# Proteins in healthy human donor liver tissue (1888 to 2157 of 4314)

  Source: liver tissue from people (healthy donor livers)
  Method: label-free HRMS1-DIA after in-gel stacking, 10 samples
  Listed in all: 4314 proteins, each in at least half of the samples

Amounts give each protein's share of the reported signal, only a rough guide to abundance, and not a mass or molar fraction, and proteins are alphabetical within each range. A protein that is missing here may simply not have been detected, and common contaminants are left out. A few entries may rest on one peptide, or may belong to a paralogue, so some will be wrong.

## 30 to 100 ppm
  AARSD1, Alanyl-tRNA editing protein Aarsd1 [Q9BTE6]
  ABCF1, ATP-binding cassette sub-family F member 1 [Q8NE71]
  ABHD5, 1-acylglycerol-3-phosphate O-acyltransferase ABHD5 [Q8WTS1]
  ABHD6, Monoacylglycerol lipase ABHD6 [Q9BV23]
  ACIN1, Apoptotic chromatin condensation inducer in the nucleus [Q9UKV3]
  ACTR10, Actin-related protein 10 [Q9NZ32]
  ADAR, Double-stranded RNA-specific adenosine deaminase [P55265]
  AFDN, Afadin [P55196]
  ALDH16A1, Aldehyde dehydrogenase family 16 member A1 [Q8IZ83]
  ALG11, GDP-Man:Man(3)GlcNAc(2)-PP-Dol alpha-1,2-mannosyltransferase [Q2TAA5]
  ANXA3, Annexin A3 [P12429]
  AP3B1, AP-3 complex subunit beta-1 [O00203]
  API5, Apoptosis inhibitor 5 [Q9BZZ5]
  APPL1, DCC-interacting protein 13-alpha [Q9UKG1]
  ARSD, Arylsulfatase D [P51689]
  AS3MT, Arsenite methyltransferase [Q9HBK9]
  ASCC1, Activating signal cointegrator 1 complex subunit 1 [Q8N9N2]
  BCO2, Carotenoid-cleaving dioxygenase, mitochondrial [Q9BYV7]
  BCS1L, Mitochondrial chaperone BCS1 [Q9Y276]
  BST2, Bone marrow stromal antigen 2 [Q10589]
  C8A, Complement component C8 alpha chain [P07357]
  CAPRIN1, Caprin-1 [Q14444]
  CASK, Peripheral plasma membrane protein CASK [O14936]
  CASP6, Caspase-6 [P55212]
  CCAR2, Cell cycle and apoptosis regulator protein 2 [Q8N163]
  CD47, Leukocyte surface antigen CD47 [Q08722]
  CDS2, Phosphatidate cytidylyltransferase 2 [O95674]
  CFHR1, Complement factor H-related protein 1 [Q03591]
  CFI, Complement factor I [P05156]
  CIRBP, Cold-inducible RNA-binding protein [Q14011]
  CLPTM1, Putative lipid scramblase CLPTM1 [O96005]
  CLPX, ATP-dependent clpX-like chaperone, mitochondrial [O76031]
  CMTR1, Cap-specific mRNA (nucleoside-2'-O-)-methyltransferase 1 [Q8N1G2]
  CNIH4, Protein cornichon homolog 4 [Q9P003]
  COMTD1, Catechol O-methyltransferase domain-containing protein 1 [Q86VU5]
  COPS3, COP9 signalosome complex subunit 3 [Q9UNS2]
  COQ6, Ubiquinone biosynthesis monooxygenase COQ6, mitochondrial [Q9Y2Z9]
  CORO7, Coronin-7 [P57737]
  COX20, Cytochrome c oxidase assembly protein COX20, mitochondrial [Q5RI15]
  COX5A, Cytochrome c oxidase subunit 5A, mitochondrial [P20674]
  CPSF6, Cleavage and polyadenylation specificity factor subunit 6 [Q16630]
  CSDE1, Cold shock domain-containing protein E1 [O75534]
  CTTN, Src substrate cortactin [Q14247]
  CUL1, Cullin-1 [Q13616]
  CUL3, Cullin-3 [Q13618]
  CYP20A1, Cytochrome P450 20A1 [Q6UW02]
  CYP3A5, Cytochrome P450 3A5 [P20815]
  CYP4V2, Cytochrome P450 4V2 [Q6ZWL3]
  CYRIB, CYFIP-related Rac1 interactor B [Q9NUQ9]
  DCTN3, Dynactin subunit 3 [O75935]
  DDI2, Protein DDI1 homolog 2 [Q5TDH0]
  DDRGK1, DDRGK domain-containing protein 1 [Q96HY6]
  DDX18, ATP-dependent RNA helicase DDX18 [Q9NVP1]
  DEK, Protein DEK [P35659]
  DERL1, Derlin-1 [Q9BUN8]
  DGAT1, Diacylglycerol O-acyltransferase 1 [O75907]
  DLG1, Disks large homolog 1 [Q12959]
  DNAH10, Dynein axonemal heavy chain 10 [Q8IVF4]
  DNAJA2, DnaJ homolog subfamily A member 2 [O60884]
  DNM1L, Dynamin-1-like protein [O00429]
  DPP9, Dipeptidyl peptidase 9 [Q86TI2]
  DYNC1I2, Cytoplasmic dynein 1 intermediate chain 2 [Q13409]
  DYNC1LI1, Cytoplasmic dynein 1 light intermediate chain 1 [Q9Y6G9]
  DYSF, Dysferlin [O75923]
  EDN3, Endothelin-3 [P14138]
  EFHD1, EF-hand domain-containing protein D1 [Q9BUP0]
  EFL1, Elongation factor-like GTPase 1 [Q7Z2Z2]
  EGFR, Epidermal growth factor receptor [P00533]
  EHD4, EH domain-containing protein 4 [Q9H223]
  EIF4G2, Eukaryotic translation initiation factor 4 gamma 2 [P78344]
  EMC2, ER membrane protein complex subunit 2 [Q15006]
  EMC3, ER membrane protein complex subunit 3 [Q9P0I2]
  EML2, Echinoderm microtubule-associated protein-like 2 [O95834]
  ENPEP, Glutamyl aminopeptidase [Q07075]
  ENPP1, Ectonucleotide pyrophosphatase/phosphodiesterase family member 1 [P22413]
  EPB41L3, Band 4.1-like protein 3 [Q9Y2J2]
  EPS8L2, Epidermal growth factor receptor kinase substrate 8-like protein 2 [Q9H6S3]
  ESYT2, Extended synaptotagmin-2 [A0FGR8]
  EXOC4, Exocyst complex component 4 [Q96A65]
  F11, Coagulation factor XI [P03951]
  FAM114A1, Protein NOXP20 [Q8IWE2]
  FAM20A, Pseudokinase FAM20A [Q96MK3]
  FAM98A, Protein FAM98A [Q8NCA5]
  FCGRT, IgG receptor FcRn large subunit p51 [P55899]
  FHL1, Four and a half LIM domains protein 1 [Q13642]
  FKBP15, FK506-binding protein 15 [Q5T1M5]
  FMC1, Protein FMC1 homolog [Q96HJ9]
  FNDC3A, Fibronectin type-III domain-containing protein 3A [Q9Y2H6]
  FUBP1, Far upstream element-binding protein 1 [Q96AE4]
  GALK2, N-acetylgalactosamine kinase [Q01415]
  GDI1, Rab GDP dissociation inhibitor alpha [P31150]
  GHITM, Growth hormone-inducible transmembrane protein [Q9H3K2]
  GIT2, ARF GTPase-activating protein GIT2 [Q14161]
  GJB1, Gap junction beta-1 protein [P08034]
  GLG1, Golgi apparatus protein 1 [Q92896]
  GMDS, GDP-mannose 4,6 dehydratase [O60547]
  GMPR2, GMP reductase 2 [Q9P2T1]
  GMPS, GMP synthase [glutamine-hydrolyzing] [P49915]
  GNA13, Guanine nucleotide-binding protein subunit alpha-13 [Q14344]
  GNAI3, Guanine nucleotide-binding protein G(i) subunit alpha-3 [P08754]
  GNG12, Guanine nucleotide-binding protein G(I)/G(S)/G(O) subunit gamma-12 [Q9UBI6]
  GNG5B/GNG5, Guanine nucleotide-binding protein G(I)/G(S)/G(O) subunit gamma-5B [A0A804HLA8]
  GOLGA5, Golgin subfamily A member 5 [Q8TBA6]
  GRB2, Growth factor receptor-bound protein 2 [P62993]
  GSPT2, Eukaryotic peptide chain release factor GTP-binding subunit ERF3B [Q8IYD1]
  HABP2, Factor VII-activating protease [Q14520]
  HBG1/HBG2, Hemoglobin subunit gamma-1 [P69891]
  HBS1L, HBS1-like protein [Q9Y450]
  HDAC1, Histone deacetylase 1 [Q13547]
  HEBP2, Heme-binding protein 2 [Q9Y5Z4]
  HLA-C, HLA class I histocompatibility antigen, C alpha chain [P10321]
  HLA-DRB1, HLA class II histocompatibility antigen, DRB1 beta chain [P01911]
  HMOX2, Heme oxygenase 2 [P30519]
  HNRNPH3, Heterogeneous nuclear ribonucleoprotein H3 [P31942]
  HPN, Serine protease hepsin [P05981]
  HUWE1, E3 ubiquitin-protein ligase HUWE1 [Q7Z6Z7]
  IAH1, Isoamyl acetate-hydrolyzing esterase 1 homolog [Q2TAA2]
  IFI35, Interferon-induced 35 kDa protein [P80217]
  IGKV2-28/IGKV2D-29/IGKV2D-30/…, Immunoglobulin kappa variable 2-28 [A0A075B6P5]
  IGLC2/IGLC3, Immunoglobulin lambda constant 2 [P0DOY2]
  IST1, IST1 homolog [P53990]
  ITIH2, Inter-alpha-trypsin inhibitor heavy chain H2 [P19823]
  ITPR2, Inositol 1,4,5-trisphosphate-gated calcium channel ITPR2 [Q14571]
  JAGN1, Protein jagunal homolog 1 [Q8N5M9]
  KCTD12, BTB/POZ domain-containing protein KCTD12 [Q96CX2]
  KIF13B, Kinesin-like protein KIF13B [Q9NQT8]
  KYAT3, Kynurenine--oxoglutarate transaminase 3 [Q6YP21]
  LAMTOR3, Ragulator complex protein LAMTOR3 [Q9UHA4]
  LARP4, La-related protein 4 [Q71RC2]
  LCLAT1, Lysocardiolipin acyltransferase 1 [Q6UWP7]
  LGALS3, Galectin-3 [P17931]
  LGALS3BP, Galectin-3-binding protein [Q08380]
  LHPP, Phospholysine phosphohistidine inorganic pyrophosphate phosphatase [Q9H008]
  LYPLA2, Acyl-protein thioesterase 2 [O95372]
  LYVE1, Lymphatic vessel endothelial hyaluronic acid receptor 1 [Q9Y5Y7]
  MAN2A1, Alpha-mannosidase 2 [Q16706]
  MANF, Mesencephalic astrocyte-derived neurotrophic factor [P55145]
  MAPK14, Mitogen-activated protein kinase 14 [Q16539]
  MCM4, DNA replication licensing factor MCM4 [P33991]
  MGAT1, Alpha-1,3-mannosyl-glycoprotein 2-beta-N-acetylglucosaminyltransferase [P26572]
  MIA2, Melanoma inhibitory activity protein 2 [Q96PC5]
  MORN1, MORN repeat-containing protein 1 [Q5T089]
  MRPL46, Large ribosomal subunit protein mL46 [Q9H2W6]
  MRPS34, Small ribosomal subunit protein mS34 [P82930]
  MT-CO1, Cytochrome c oxidase subunit 1 [P00395]
  MT-ND5, NADH-ubiquinone oxidoreductase chain 5 [P03915]
  MTX2, Metaxin-2 [O75431]
  MYBBP1A, Myb-binding protein 1A [Q9BQG0]
  MYO1D, Unconventional myosin-Id [O94832]
  NAA15, N-alpha-acetyltransferase 15, NatA auxiliary subunit [Q9BXJ9]
  NAAA, N-acylethanolamine-hydrolyzing acid amidase [Q02083]
  NAT8, N-acetyltransferase 8 [Q9UHE5]
  NDRG1, Protein NDRG1 [Q92597]
  NDUFA3, NADH dehydrogenase [ubiquinone] 1 alpha subcomplex subunit 3 [O95167]
  NDUFA8, NADH dehydrogenase [ubiquinone] 1 alpha subcomplex subunit 8 [P51970]
  NDUFAF4, NADH dehydrogenase [ubiquinone] 1 alpha subcomplex assembly factor 4 [Q9P032]
  NDUFB2, NADH dehydrogenase [ubiquinone] 1 beta subcomplex subunit 2, mitochondrial [O95178]
  NDUFB6, NADH dehydrogenase [ubiquinone] 1 beta subcomplex subunit 6 [O95139]
  NECAP2, Adaptin ear-binding coat-associated protein 2 [Q9NVZ3]
  NEK9, Serine/threonine-protein kinase Nek9 [Q8TD19]
  NFKB1, Nuclear factor NF-kappa-B p105 subunit [P19838]
  NHERF1, Na(+)/H(+) exchange regulatory cofactor NHE-RF1 [O14745]
  NPC2, NPC intracellular cholesterol transporter 2 [P61916]
  NPLOC4, Nuclear protein localization protein 4 homolog [Q8TAT6]
  NRDC, Nardilysin [O43847]
  NSFL1C, NSFL1 cofactor p47 [Q9UNZ2]
  NT5C, 5'(3')-deoxyribonucleotidase, cytosolic type [Q8TCD5]
  PCNA, Proliferating cell nuclear antigen [P12004]
  PDCD4, Programmed cell death protein 4 [Q53EL6]
  PDE12, 2',5'-phosphodiesterase 12 [Q6L8Q7]
  PEX11G, Peroxisomal membrane protein 11C [Q96HA9]
  PFAS, Phosphoribosylformylglycinamidine synthase [O15067]
  PFKP, ATP-dependent 6-phosphofructokinase, platelet type [Q01813]
  PGAM2, Phosphoglycerate mutase 2 [P15259]
  PICALM, Phosphatidylinositol-binding clathrin assembly protein [Q13492]
  PITHD1, PITH domain-containing protein 1 [Q9GZP4]
  PLIN2, Perilipin-2 [Q99541]
  PLSCR4, Phospholipid scramblase 4 [Q9NRQ2]
  POTEF, POTE ankyrin domain family member F [A5A3E0]
  PPFIBP2, Liprin-beta-2 [Q8ND30]
  PREB, Guanine nucleotide-exchange factor SEC12 [Q9HCU5]
  PRG4, Proteoglycan 4 [Q92954]
  PRKAB1, 5'-AMP-activated protein kinase subunit beta-1 [Q9Y478]
  PRMT1, Protein arginine N-methyltransferase 1 [Q99873]
  PSMD10, 26S proteasome non-ATPase regulatory subunit 10 [O75832]
  PSPC1, Paraspeckle component 1 [Q8WXF1]
  PTGR3, Prostaglandin reductase 3 [Q8N4Q0]
  PTPN11, Tyrosine-protein phosphatase non-receptor type 11 [Q06124]
  PTPN23, Tyrosine-protein phosphatase non-receptor type 23 [Q9H3S7]
  PUF60, Poly(U)-binding-splicing factor PUF60 [Q9UHX1]
  RAB17, Ras-related protein Rab-17 [Q9H0T7]
  RAB43, Ras-related protein Rab-43 [Q86YS6]
  RAB5B, Ras-related protein Rab-5B [P61020]
  RBBP4, Histone-binding protein RBBP4 [Q09028]
  RBM8A, RNA-binding protein 8A [Q9Y5S9]
  RCC1, Regulator of chromosome condensation [P18754]
  RCN1, Reticulocalbin-1 [Q15293]
  RMND1, Required for meiotic nuclear division protein 1 homolog [Q9NWS8]
  RPA3, Replication protein A 14 kDa subunit [P35244]
  RPL32, Large ribosomal subunit protein eL32 [P62910]
  RPL36A, Large ribosomal subunit protein eL42 [P83881]
  RPLP2, Large ribosomal subunit protein P2 [P05387]
  RPS4Y1, Small ribosomal subunit protein eS4, Y isoform 1 [P22090]
  RPS6KA3, Ribosomal protein S6 kinase alpha-3 [P51812]
  RSL1D1, Ribosomal L1 domain-containing protein 1 [O76021]
  RSU1, Ras suppressor protein 1 [Q15404]
  S100G, Protein S100-G [P29377]
  SCYL1, N-terminal kinase-like protein [Q96KG9]
  SEC14L4, SEC14-like protein 4 [Q9UDX3]
  SEPSECS, O-phosphoseryl-tRNA(Sec) selenium transferase [Q9HD40]
  SEPTIN6, Septin-6 [Q14141]
  SERPINB9, Serpin B9 [P50453]
  SHPK, Sedoheptulokinase [Q9UHJ6]
  SIRT3, NAD-dependent protein deacetylase sirtuin-3, mitochondrial [Q9NTG7]
  SKIC2, Superkiller complex protein 2 [Q15477]
  SKIC3, Superkiller complex protein 3 [Q6PGP7]
  SLC22A9, Organic anion transporter 7 [Q8IVM8]
  SLC25A42, Mitochondrial coenzyme A transporter SLC25A42 [Q86VD7]
  SLC35A3, UDP-N-acetylglucosamine transporter [Q9Y2D2]
  SLC35C1, GDP-fucose transporter 1 [Q96A29]
  SLC38A4, Sodium-coupled neutral amino acid transporter 4 [Q969I6]
  SLCO1B3, Solute carrier organic anion transporter family member 1B3 [Q9NPD5]
  SLCO2B1, Solute carrier organic anion transporter family member 2B1 [O94956]
  SMIM12, Small integral membrane protein 12 [Q96EX1]
  SMS, Spermine synthase [P52788]
  SNRNP40, U5 small nuclear ribonucleoprotein 40 kDa protein [Q96DI7]
  SNRPA1, U2 small nuclear ribonucleoprotein A' [P09661]
  SRRT, Serrate RNA effector molecule homolog [Q9BXP5]
  STARD5, StAR-related lipid transfer protein 5 [Q9NSY2]
  STEAP4, Metalloreductase STEAP4 [Q687X5]
  STX5, Syntaxin-5 [Q13190]
  SURF1, Surfeit locus protein 1 [Q15526]
  SYNGR2, Synaptogyrin-2 [O43760]
  SYPL1, Synaptophysin-like protein 1 [Q16563]
  SYVN1, E3 ubiquitin-protein ligase synoviolin [Q86TM6]
  TFAM, Transcription factor A, mitochondrial [Q00059]
  THRAP3, Thyroid hormone receptor-associated protein 3 [Q9Y2W1]
  TJP1, Tight junction protein 1 [Q07157]
  TLCD4, TLC domain-containing protein 4 [Q96MV1]
  TMED1, Transmembrane emp24 domain-containing protein 1 [Q13445]
  TMEM11, Transmembrane protein 11, mitochondrial [P17152]
  TMEM254, Transmembrane protein 254 [Q8TBM7]
  TMEM258, Dolichyl-diphosphooligosaccharide--protein glycosyltransferase subunit TMEM258 [P61165]
  TMEM70, Transmembrane protein 70, mitochondrial [Q9BUB7]
  TMPO, Lamina-associated polypeptide 2, isoform alpha [P42166]
  TMX1, Thioredoxin-related transmembrane protein 1 [Q9H3N1]
  TOR4A, Torsin-4A [Q9NXH8]
  TRBV2, T cell receptor beta variable 2 [A0A1B0GX68]
  TSFM, Elongation factor Ts, mitochondrial [P43897]
  U2AF1, Splicing factor U2AF 35 kDa subunit [Q01081]
  UBR4, E3 ubiquitin-protein ligase UBR4 [Q5T4S7]
  UCHL3, Ubiquitin carboxyl-terminal hydrolase isozyme L3 [P15374]
  UNC45A, Protein unc-45 homolog A [Q9H3U1]
  UQCC3, Ubiquinol-cytochrome-c reductase complex assembly factor 3 [Q6UW78]
  VAC14, Protein VAC14 homolog [Q08AM6]
  VAV2, Guanine nucleotide exchange factor VAV2 [P52735]
  VPS26B, Vacuolar protein sorting-associated protein 26B [Q4G0F5]
  XPNPEP3, Xaa-Pro aminopeptidase 3 [Q9NQH7]
  YIF1A, Protein YIF1A [O95070]
  YTHDF3/YTHDF1/YTHDF2, YTH domain-containing family protein 3 [Q7Z739]
  ZFPL1, Zinc finger protein-like 1 [O95159]

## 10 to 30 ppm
  ACBD3, Golgi resident protein GCP60 [Q9H3P7]
  D2HGDH, D-2-hydroxyglutarate dehydrogenase, mitochondrial [Q8N465]
  DCUN1D1, DCN1-like protein 1 [Q96GG9]
  PPP6R2, Serine/threonine-protein phosphatase 6 regulatory subunit 2 [O75170]
  RPS26/RPS26P11, Small ribosomal subunit protein eS26 [P62854]
  SAA2, Serum amyloid A-2 protein [P0DJI9]
  SNX27, Sorting nexin-27 [Q96L92]
  TBXAS1, Thromboxane-A synthase [P24557]
  TMUB1, Transmembrane and ubiquitin-like domain-containing protein 1 [Q9BVT8]